**Cellular retinoic acid-binding protein 1 (Crabp1), Mus musculus [P62965]**

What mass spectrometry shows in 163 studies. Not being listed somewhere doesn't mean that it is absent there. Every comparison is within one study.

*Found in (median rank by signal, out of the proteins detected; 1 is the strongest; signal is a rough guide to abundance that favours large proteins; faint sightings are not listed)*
• tenocytes  no. 55 of 6200 (1 study)
• spermatocytes  no. 110 of 7000 (1 study)
• head  no. 110 of 5800 (1 study)
• tendon  no. 85 of 2300 (1 study)
• NIH-3T3 cells  no. 280 of 4300 (5 studies, 36 to 1000)
• lung tumor  no. 370 of 4400 (1 study)
• somites  no. 540 of 7500 (1 study)
• anterior presomitic mesoderm  no. 570 of 7500 (1 study)
• neural progenitor cells  no. 490 of 4600 (2 studies, 290 to 690)
• tail tendon  no. 410 of 2300 (1 study)
• back skin  no. 530 of 3600 (1 study)
• embryonic fibroblasts  no. 660 of 4800 (16 studies, middle half 330 to 1900)
• periodontal ligament  no. 200 of 460 (1 study)
• fibroblasts  no. 860 of 7900 (1 study)
• spermatogonia  no. 760 of 5900 (2 studies, 630 to 880)
• embryo head  no. 860 of 7400 (1 study)
• posterior presomitic mesoderm  no. 1000 of 7400 (1 study)
• round spermatids  no. 1100 of 6100 (2 studies, 970 to 1200)
• skin  no. 750 of 2600 (4 studies, 230 to 2600)
• testis  no. 1100 of 5500 (8 studies, middle half 800 to 1200)
• paw skin  no. 1300 of 6900 (2 studies, 1200 to 1300)
• CGR8 cells  no. 1300 of 6000 (1 study)
• cortical astrocytes  no. 1000 of 3900 (2 studies, 810 to 1200)
• embryo  no. 1200 of 5700 (1 study)
• LLC cells  no. 1200 of 5500 (1 study)
• forepaw  no. 1000 of 3500 (1 study)
• retina  no. 1200 of 4600 (8 studies, middle half 1100 to 1700)
• brainstem  no. 1200 of 3300 (1 study)
• prostate  no. 1200 of 3100 (2 studies, 1100 to 1300)
• urine  no. 980 of 2000 (1 study)
• alveolar type 2 cells  no. 1400 of 3700 (1 study)
• cochlea  no. 880 of 1500 (1 study)
• neural stem cells  no. 1800 of 6200 (2 studies, 430 to 3200)
• back skin dermis  no. 1100 of 1900 (1 study)
• neocortex  no. 1800 of 5100 (1 study)
• neural retina  no. 2000 of 6200 (2 studies, 1100 to 2800)
• gastruloids  no. 1800 of 5000 (1 study)
• pluripotent stem cells  no. 2100 of 7000 (1 study)
• peripheral nerve  no. 1400 of 2900 (1 study)
• blood plasma  no. 1300 of 2400 (1 study)
• TtT/GF cells  no. 1200 of 2000 (1 study)
• ear dermis  no. 1300 of 2000 (1 study)
• dorsal root ganglion  no. 2700 of 8800 (2 studies, 2400 to 3000)
• cardiac outflow tract  no. 2500 of 6200 (1 study)
• calvarial osteoblasts  no. 2200 of 4800 (1 study)
• hypothalamus  no. 2600 of 6300 (5 studies, 1000 to 3600)
• spinal cord  no. 1900 of 3400 (4 studies, 790 to 2400)
• embryonic stem cells  no. 2400 of 5200 (20 studies, middle half 1600 to 3200)
• primary myoblasts  no. 2400 of 4100 (1 study)
• submandibular gland  no. 2300 of 3900 (1 study)
• retinal progenitor cells  no. 2600 of 4700 (1 study)
• embryonic cerebral cortex  no. 3000 of 6200 (2 studies, 2600 to 3500)
• kidney  no. 3400 of 7500 (2 studies, 1400 to 5400)
• hippocampus  no. 3200 of 6600 (3 studies, 2100 to 4200)
• mini-oocytes  no. 3100 of 6000 (1 study)
• frontal cortex  no. 3000 of 5400 (2 studies, 2000 to 4000)
• striatum  no. 3300 of 6100 (6 studies, 2200 to 4300)
• cortical cultures (Mus musculus with Human alphaherpesvirus 1)  no. 2800 of 4100 (1 study)
• brain  no. 3500 of 6600 (11 studies, middle half 2200 to 3800)
• pancreatic epithelial cells  no. 3200 of 5400 (1 study)
• cerebral cortex  no. 3600 of 6800 (3 studies, 2800 to 4700)
• large intestine  no. 4000 of 7300 (1 study)
• cortical neurons  no. 3900 of 7000 (2 studies, 3600 to 4300)
• ML-1 cells  no. 4000 of 7100 (1 study)
• cerebellum  no. 3700 of 6000 (1 study)
• cortex  no. 3900 of 6700 (1 study)
• sciatic nerve  no. 4600 of 7000 (3 studies, 1500 to 4700)
• primary neurons  no. 5600 of 9200 (1 study)

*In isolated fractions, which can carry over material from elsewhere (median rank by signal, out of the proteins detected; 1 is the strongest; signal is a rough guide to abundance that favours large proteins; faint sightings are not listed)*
• dermal fibroblasts, culture medium  no. 230 of 1200 (2 studies, 150 to 310)
• embryonic fibroblasts, cytoplasm  no. 350 of 2000 (1 study)
• dental epithelium, nucleus  no. 360 of 2000 (1 study)
• stem cells, chromatin  no. 750 of 4300 (1 study)
• 9091 pancreatic cancer cells, culture medium  no. 740 of 2700 (1 study)
• embryonic stem cells, cytosol  no. 980 of 3300 (1 study)

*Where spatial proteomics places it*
• cytosol  E14TG2a cells

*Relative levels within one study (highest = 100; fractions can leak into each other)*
• paw skin 100, dorsal spinal cord 55, dorsal root ganglion 36, sciatic nerve 11
• anterior presomitic mesoderm 100, somites 98, posterior presomitic mesoderm 48
• olfactory bulb 100, striatum 99, septum 64, tectum 63, down to hippocampus 32

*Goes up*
• C2C12 mouse myotubes; T-cadherin siRNA vs control siRNA: 2.3x (n=4)
• cochleae of male BALB/c mice vs cochleae of adult male BALB/c mice; neonatal vs normal-hearing adult: quantified only in Neonate (n=3)
• conditioned Opti-MEM medium (secretome) of doxycycline-induced Cas9 mouse embryonic fibroblasts; Dmxl1 and Dmxl2 double knockout vs control sgRNA: quantified only in Dmxl1/2 DKO (n=5)
• mouse E14Tg2a embryonic stem cells; CHIR99021 only (PD0325901 withdrawn) for 1 day vs 2iL: 1.6x (n=3)
• mouse E14Tg2a embryonic stem cells; CHIR99021 only (PD0325901 withdrawn) for 3 days vs 2iL: 2.3x (n=3)
• mouse CCE embryonic stem cells; Lsd1 knockout vs wild type: 1.4x (n=4)
• mouse embryonic stem cell-derived gastruloids; 120 h vs 0 h: 3.4x (n=3)
• mouse embryonic stem cell-derived gastruloids; 96 h vs 0 h: 2x (n=3)
• lung tissue of mice; bleomycin-induced fibrosis at day 28 vs healthy day 0: 3.2x (n=4)
• sorted male germ cells from mouse testis; round spermatids vs late diplotene spermatocytes: 1.6x (n=3)
• sciatic nerve of 4-week-old female mice; spared nerve injury vs sham surgery, 14 days after: 2.6x (n=5)
• sciatic nerve of 4-week-old male mice; spared nerve injury vs sham surgery, 7 days after: 2x (n=6)
• sciatic nerve of 4-week-old male mice; spared nerve injury vs sham surgery, 14 days after: 2x (n=6)
• back skin of adult mice; imiquimod with vehicle gel vs vehicle gel only: 1.7x (n=6)
• in vitro cultured undifferentiated spermatogonia from mouse testis; retinoic acid (36 h) vs untreated: 1.6x (n=3)

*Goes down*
• secreted proteins in concentrated culture supernatant of mouse 9091 pancreatic cancer cells; trametinib plus nintedanib (7 days) vs untreated: 3.3x (n=3)
• brain of C57BL/6J mice; 4 weeks vs 1 week of age: 5.2x (n=9)
• tibial cortical bone of adult male C57BL/6JCrl mice with bone marrow removed; adenine-induced chronic kidney disease vs control diet, both vehicle-treated: 2.9x (n=5)
• cultured dorsal root ganglion explants of adult wild-type mice; oxaliplatin (50 uM, 48 h) vs vehicle: 1.6x (n=4)
• cultured dorsal root ganglion explants of adult wild-type mice; oxaliplatin (25 uM, 48 h) vs vehicle: 1.8x (n=4)
• immortalized mouse embryonic fibroblasts; Clpp knockout vs control, both with non-targeting siRNA: quantified only in control (n=3)
• immortalized mouse embryonic fibroblasts; Clpp knockout plus Lonp1 knockdown vs control: quantified only in control (n=3)
• mouse embryonic fibroblasts; CLPP siRNA vs non-targeting control siRNA: 3.5x (n=4)
• mouse embryonic fibroblasts; 1.5 mM IMT (48 h) vs untreated control: 3.6x (n=4)
• mouse CCE embryonic stem cells; wild-type LSD1 rescue vs Lsd1 knockout: 1.4x (n=4)
• mouse embryonic stem cell-derived gastruloids; 48 h vs 0 h: 2.1x (n=3)
• mouse embryonic stem cell-derived gastruloids; 72 h vs 0 h: 2.8x (n=3)
• kidney of C57BL/6J mice; 4 weeks vs 1 week of age: quantified only in 1 week (n=10)
• microdissected small cell lung cancer tumor areas from formalin-fixed lungs of RPF genetically engineered mice; cisplatin-treated alveolar lesions vs vehicle-treated central lesions: 2.4x (n=3)
• neocortex lysate of CD-1 mice; E15.5 vs E14: 2x (n=3)
• neocortex lysate of CD-1 mice; P0 vs E17: 1.9x (n=3)
• oocytes isolated from mouse ovaries; postnatal day 10 vs day 5: 3.3x (n=6)
• oocytes isolated from mouse ovaries; postnatal day 15 vs day 10: 2.6x (n=6)
• sorted male germ cells from mouse testis; zygotene vs leptotene spermatocytes: 1.5x (n=3)
• spleen of C57BL/6J mice; 4 weeks vs 1 week of age: quantified only in 1 week (n=10)

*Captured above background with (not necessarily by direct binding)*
• anti-FLAG pull-downs from mouse embryonic fibroblasts; HDAC1-FLAG pull-down vs control pull-down: quantified only in HDAC1-FLAG (n=4)

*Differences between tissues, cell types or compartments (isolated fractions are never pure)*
• Mus musculus; cTECs vs mTECs: 2.4x lower (n=3)
• Mus musculus; distal vs proximal colon epithelium: quantified only in proximal colon (n=4)
• Mus musculus; dorsal spinal cord vs dorsal root ganglia: 1.5x higher (n=6)
• FACS-sorted cells from mouse embryonic stem cell-derived gastruloids; BFP-positive vs reporter-negative cells: 10x lower (n=3)
• FACS-sorted cells from mouse embryonic stem cell-derived gastruloids; GFP-positive vs reporter-negative cells: 8.2x lower (n=3)
• FACS-sorted cells from mouse embryonic stem cell-derived gastruloids; RFP-positive vs reporter-negative cells: 33x lower (n=3)
• Mus musculus; Lgr5-high cells vs Lgr5-low cells: 2.4x lower (n=12)
• Mus musculus; posterior PSM vs anterior PSM: 2x lower (n=3)